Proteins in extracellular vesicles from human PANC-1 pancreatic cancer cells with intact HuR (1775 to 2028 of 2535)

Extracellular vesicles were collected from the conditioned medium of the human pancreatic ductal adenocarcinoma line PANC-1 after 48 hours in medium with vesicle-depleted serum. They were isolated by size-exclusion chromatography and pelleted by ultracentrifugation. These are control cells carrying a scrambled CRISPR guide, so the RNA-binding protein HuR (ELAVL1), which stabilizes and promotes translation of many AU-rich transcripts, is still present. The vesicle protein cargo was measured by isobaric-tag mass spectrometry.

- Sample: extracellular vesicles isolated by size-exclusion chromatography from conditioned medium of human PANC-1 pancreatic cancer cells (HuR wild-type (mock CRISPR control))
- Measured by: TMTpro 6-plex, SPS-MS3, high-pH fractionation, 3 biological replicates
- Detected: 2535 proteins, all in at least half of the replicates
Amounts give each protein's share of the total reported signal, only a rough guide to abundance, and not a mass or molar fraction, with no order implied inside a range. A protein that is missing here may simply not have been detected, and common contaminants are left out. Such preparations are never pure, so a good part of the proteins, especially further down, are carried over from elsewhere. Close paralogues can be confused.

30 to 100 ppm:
- AAMDC – Mth938 domain-containing protein
- ABCF2 – ATP-binding cassette sub-family F member 2
- ABCF3 – ATP-binding cassette sub-family F member 3
- ADRM1 – Proteasomal ubiquitin receptor ADRM1
- ALG1 – Chitobiosyldiphosphodolichol beta-mannosyltransferase
- AMMECR1 – Nuclear protein AMMECR1
- AOX1 – Aldehyde oxidase
- AP3M1 – AP-3 complex subunit mu-1
- APH1A – Gamma-secretase subunit APH-1A
- ARHGAP1 – Rho GTPase-activating protein 1
- ARHGAP35 – Rho GTPase-activating protein 35
- ARRB1 – Beta-arrestin-1
- ASH2L – Set1/Ash2 histone methyltransferase complex subunit ASH2
- ATG16L1 – Autophagy-related protein 16-1
- AZGP1 – Zinc-alpha-2-glycoprotein
- BAG5 – BAG family molecular chaperone regulator 5
- BIRC6 – Dual E2 ubiquitin-conjugating enzyme/E3 ubiquitin-protein ligase BIRC6
- C1QTNF3 – Complement C1q tumor necrosis factor-related protein 3
- C1R – Complement C1r subcomponent
- CKM – Creatine kinase M-type
- CNNM2 – Metal transporter CNNM2
- COPS4 – COP9 signalosome complex subunit 4
- CPT1A – Carnitine O-palmitoyltransferase 1, liver isoform
- CSNK2A2 – Casein kinase II subunit alpha'
- CTDSP1 – Carboxy-terminal domain RNA polymerase II polypeptide A small phosphatase 1
- DAAM1 – Disheveled-associated activator of morphogenesis 1
- DEK – Protein DEK
- DLG5 – Disks large homolog 5
- DMD – Dystrophin
- DNAJB11 – DnaJ homolog subfamily B member 11
- DNAJC9 – DnaJ homolog subfamily C member 9
- DPP9 – Dipeptidyl peptidase 9
- ERGIC1 – Endoplasmic reticulum-Golgi intermediate compartment protein 1
- FAT3 – Protocadherin Fat 3
- FBN2 – Fibrillin-2
- FCGBP – IgGFc-binding protein
- GDF15 – Growth/differentiation factor 15
- GIGYF2 – GRB10-interacting GYF protein 2
- GNA15 – Guanine nucleotide-binding protein subunit alpha-15
- GPC4 – Glypican-4
- GPHN – Gephyrin
- GTPBP4 – GTP-binding protein 4
- H1-3 – Histone H1.3
- H1-4 – Histone H1.4
- HBS1L – HBS1-like protein
- HIP1R – Huntingtin-interacting protein 1-related protein
- HLA-H – Putative HLA class I histocompatibility antigen, alpha chain H
- HMGCS1 – Hydroxymethylglutaryl-CoA synthase, cytoplasmic
- HMOX2 – Heme oxygenase 2
- HNRNPA0 – Heterogeneous nuclear ribonucleoprotein A0
- HSD17B12 – Very-long-chain 3-oxoacyl-CoA reductase
- IFNGR1 – Interferon gamma receptor 1
- IGF2BP2 – Insulin-like growth factor 2 mRNA-binding protein 2
- ITM2C – Integral membrane protein 2C
- KIF1A – Kinesin-like protein KIF1A
- LAP3 – Cytosol aminopeptidase
- LAPTM4A – Lysosomal-associated transmembrane protein 4A
- LMO7 – LIM domain only protein 7
- MAP4 – Microtubule-associated protein 4
- MICALL2 – MICAL-like protein 2
- MID1 – E3 ubiquitin-protein ligase Midline-1
- MKI67 – Proliferation marker protein Ki-67
- MMP14 – Matrix metalloproteinase-14
- MOGS – Mannosyl-oligosaccharide glucosidase
- NAA10 – N-alpha-acetyltransferase 10
- NAE1 – NEDD8-activating enzyme E1 regulatory subunit
- NCCRP1 – F-box only protein 50
- NES – Nestin
- NIT2 – Omega-amidase NIT2
- NOL11 – Nucleolar protein 11
- NPTX1 – Neuronal pentraxin-1
- NRDC – Nardilysin
- NXN – Nucleoredoxin
- OGT – UDP-N-acetylglucosamine--peptide N-acetylglucosaminyltransferase 110 kDa subunit
- OSBPL10 – Oxysterol-binding protein-related protein 10
- PAFAH1B3 – Platelet-activating factor acetylhydrolase IB subunit alpha1
- PBK – Lymphokine-activated killer T-cell-originated protein kinase
- PBLD – Phenazine biosynthesis-like domain-containing protein
- PFAS – Phosphoribosylformylglycinamidine synthase
- PKD1 – Polycystin-1
- PLEK – Pleckstrin
- PLPP2 – Phospholipid phosphatase 2
- PLVAP – Plasmalemma vesicle-associated protein
- PPP1R8 – Nuclear inhibitor of protein phosphatase 1
- PRKACA – cAMP-dependent protein kinase catalytic subunit alpha
- PRKCD – Protein kinase C delta type
- PYGM – Glycogen phosphorylase, muscle form
- RAB11FIP5 – Rab11 family-interacting protein 5
- RAB8B – Ras-related protein Rab-8B
- REXO2 – Oligoribonuclease, mitochondrial
- RHBDF1 – Inactive rhomboid protein 1
- RHOBTB3 – Rho-related BTB domain-containing protein 3
- RPL29 – Large ribosomal subunit protein eL29
- RPL36 – Large ribosomal subunit protein eL36
- RPL37A – Large ribosomal subunit protein eL43
- RTRAF – RNA transcription, translation and transport factor protein
- SCAMP4 – Secretory carrier-associated membrane protein 4
- SF3B3 – Splicing factor 3B subunit 3
- SIPA1 – Signal-induced proliferation-associated protein 1
- SKIC8 – Superkiller complex protein 8
- SLC6A9 – Sodium- and chloride-dependent glycine transporter 1
- SLC7A6 – Y+L amino acid transporter 2
- SMC1A – Structural maintenance of chromosomes protein 1A
- SNRNP70 – U1 small nuclear ribonucleoprotein 70 kDa
- SNX27 – Sorting nexin-27
- SPAST – Spastin
- SRC – Proto-oncogene tyrosine-protein kinase Src
- SSR1 – Translocon-associated protein subunit alpha
- SWAP70 – Switch-associated protein 70
- SYT1 – Synaptotagmin-1
- TANC1 – Protein TANC1
- TATDN1 – Deoxyribonuclease TATDN1
- TINAGL1 – Tubulointerstitial nephritis antigen-like
- TMSB4X – Thymosin beta-4
- TMX1 – Thioredoxin-related transmembrane protein 1
- TOM1L2 – TOM1-like protein 2
- TOMM34 – Mitochondrial import receptor subunit TOM34
- TPP1 – Tripeptidyl-peptidase 1
- TSNAX – Translin-associated protein X
- TUBGCP2 – Gamma-tubulin complex component 2
- UBE2K – Ubiquitin-conjugating enzyme E2 K
- UBTD2 – Ubiquitin domain-containing protein 2
- UPF1 – Regulator of nonsense transcripts 1
- USP24 – Ubiquitin carboxyl-terminal hydrolase 24
- VCAM1 – Vascular cell adhesion protein 1
- VGF – Neurosecretory protein VGF
- VPS33A – Vacuolar protein sorting-associated protein 33A
- WASHC4 – WASH complex subunit 4
- WDR44 – WD repeat-containing protein 44
- WDR75 – WD repeat-containing protein 75
- YTHDF3 – YTH domain-containing family protein 3

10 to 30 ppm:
- AAMP – Angio-associated migratory cell protein
- ABCC5 – ATP-binding cassette sub-family C member 5
- ABI2 – Abl interactor 2
- ACP1 – Low molecular weight phosphotyrosine protein phosphatase
- ACSL3 – Fatty acid CoA ligase Acsl3
- AGL – Glycogen debranching enzyme
- AGPS – Alkyldihydroxyacetonephosphate synthase, peroxisomal
- ANGPTL6 – Angiopoietin-related protein 6
- AP1B1 – AP-1 complex subunit beta-1
- APEH – Acylamino-acid-releasing enzyme
- ARG1 – Arginase-1
- ARHGAP29 – Rho GTPase-activating protein 29
- ARID1A – AT-rich interactive domain-containing protein 1A
- ARPC5L – Actin-related protein 2/3 complex subunit 5-like protein
- CBL – E3 ubiquitin-protein ligase CBL
- CC2D1B – Coiled-coil and C2 domain-containing protein 1B
- CCNY – Cyclin-Y
- CFI – Complement factor I
- CHM – Rab proteins geranylgeranyltransferase component A 1
- CHUK – Inhibitor of nuclear factor kappa-B kinase subunit alpha
- CIP2A – Protein CIP2A
- CISD2 – CDGSH iron-sulfur domain-containing protein 2
- CRTAP – Cartilage-associated protein
- CSNK1G1 – Casein kinase I isoform gamma-1
- CTSA – Lysosomal protective protein
- CYTH1 – Cytohesin-1
- DAD1 – Dolichyl-diphosphooligosaccharide--protein glycosyltransferase subunit DAD1
- DCUN1D1 – DCN1-like protein 1
- DCXR – L-xylulose reductase
- DHCR7 – 7-dehydrocholesterol reductase
- DKC1 – H/ACA ribonucleoprotein complex subunit DKC1
- DNAH1 – Dynein axonemal heavy chain 1
- DNPH1 – 5-hydroxymethyl-dUMP N-hydrolase
- DOCK9 – Dedicator of cytokinesis protein 9
- DTX2 – Probable E3 ubiquitin-protein ligase DTX2
- EPHX2 – Bifunctional epoxide hydrolase 2
- EVA1B – Protein eva-1 homolog B
- EVPL – Envoplakin
- F2R – Proteinase-activated receptor 1
- F8 – Coagulation factor VIII
- FAF1 – FAS-associated factor 1
- FRY – Protein furry homolog
- GBE1 – 1,4-alpha-glucan-branching enzyme
- GMPPB – Mannose-1-phosphate guanylyltransferase catalytic subunit beta
- GMPR2 – GMP reductase 2
- GNG12 – Guanine nucleotide-binding protein G(I)/G(S)/G(O) subunit gamma-12
- GOLGB1 – Golgin subfamily B member 1
- GP1BB – Platelet glycoprotein Ib beta chain
- GSS – Glutathione synthetase
- GSTM2 – Glutathione S-transferase Mu 2
- HACD3 – Very-long-chain (3R)-3-hydroxyacyl-CoA dehydratase 3
- HEBP1 – Heme-binding protein 1
- HECTD3 – E3 ubiquitin-protein ligase HECTD3
- HIP1 – Huntingtin-interacting protein 1
- HNRNPA1L3 – Heterogeneous nuclear ribonucleoprotein A1-like 3
- ITSN2 – Intersectin-2
- KANK2 – KN motif and ankyrin repeat domain-containing protein 2
- KIAA1549L – UPF0606 protein KIAA1549L
- KIF2A – Kinesin-like protein KIF2A
- KNTC1 – Kinetochore-associated protein 1
- L3HYPDH – Trans-3-hydroxy-L-proline dehydratase
- LPCAT1 – Lysophosphatidylcholine acyltransferase 1
- LPL – Lipoprotein lipase
- MAGT1 – Dolichyl-diphosphooligosaccharide--protein glycosyltransferase subunit MAGT1
- MAPKAPK2 – MAP kinase-activated protein kinase 2
- MASP2 – Mannan-binding lectin serine protease 2
- MTREX – Exosome RNA helicase MTR4
- MUC5B – Mucin-5B
- NCAPG – Condensin complex subunit 3
- NSFL1C – NSFL1 cofactor p47
- OAS3 – 2'-5'-oligoadenylate synthase 3
- P3H1 – Prolyl 3-hydroxylase 1
- PAIP1 – Polyadenylate-binding protein-interacting protein 1
- PERP – p53 apoptosis effector related to PMP-22
- PGM2L1 – Glucose 1,6-bisphosphate synthase
- PHKA1 – Phosphorylase b kinase regulatory subunit alpha, skeletal muscle isoform
- PIK3C3 – Phosphatidylinositol 3-kinase catalytic subunit type 3
- PLD2 – Phospholipase D2
- PLPP1 – Phospholipid phosphatase 1
- PPID – Peptidyl-prolyl cis-trans isomerase D
- PPP2R2A – Serine/threonine-protein phosphatase 2A 55 kDa regulatory subunit B alpha isoform
- PSMD4 – 26S proteasome non-ATPase regulatory subunit 4
- PTPN23 – Tyrosine-protein phosphatase non-receptor type 23
- PURB – Transcriptional regulator protein Pur-beta
- QSOX2 – Sulfhydryl oxidase 2
- RAB6D – Ras-related protein Rab-6D
- RFC4 – Replication factor C subunit 4
- RGS17 – Regulator of G-protein signaling 17
- RNF149 – E3 ubiquitin-protein ligase RNF149
- RRAGC – Ras-related GTP-binding protein C
- RRP12 – RRP12-like protein
- SCPEP1 – Retinoid-inducible serine carboxypeptidase
- SERPINB1 – Leukocyte elastase inhibitor
- SHB – SH2 domain-containing adapter protein B
- SHISA4 – Protein shisa-4
- SIN3B – Paired amphipathic helix protein Sin3b
- SLC19A1 – Reduced folate transporter
- SLC35F3 – Solute carrier family 35 member F3
- SNRPE – Small nuclear ribonucleoprotein E
- SSBP1 – Single-stranded DNA-binding protein, mitochondrial
- STK11 – Serine/threonine-protein kinase STK11
- STK24 – Serine/threonine-protein kinase 24
- STRN – Striatin
- SURF4 – Surfeit locus protein 4
- TGFBR2 – TGF-beta receptor type-2
- TMBIM1 – Protein lifeguard 3
- TMEM87A – Transmembrane protein 87A
- TMX2 – Thioredoxin-related transmembrane protein 2
- TOR1AIP1 – Torsin-1A-interacting protein 1
- TPR – Nucleoprotein TPR
- TRA2B – Transformer-2 protein homolog beta
- TRAF7 – E3 ubiquitin-protein ligase TRAF7
- TXNDC9 – Thioredoxin domain-containing protein 9
- U2AF1 – Splicing factor U2AF 35 kDa subunit
- UBE2O – (E3-independent) E2 ubiquitin-conjugating enzyme
- UGGT1 – UDP-glucose:glycoprotein glucosyltransferase 1
- ULK2 – Serine/threonine-protein kinase ULK2
- UNC13D – Protein unc-13 homolog D
- USP6NL – USP6 N-terminal-like protein
- USP8 – Ubiquitin carboxyl-terminal hydrolase 8
- WNK1 – Serine/threonine-protein kinase WNK1
- WWP1 – NEDD4-like E3 ubiquitin-protein ligase WWP1
- XYLB – Xylulose kinase